Title: Pribosyltran_N domain-containing protein (PRPSAP1), Cavia porcellus

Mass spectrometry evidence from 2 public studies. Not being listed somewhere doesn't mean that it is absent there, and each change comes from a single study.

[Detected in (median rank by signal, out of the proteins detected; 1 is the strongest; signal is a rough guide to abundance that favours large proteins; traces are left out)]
cochlea: no. 770 of 1300 (1 study)
retina: no. 3000 of 6600 (1 study)
choroid: no. 3200 of 6700 (1 study)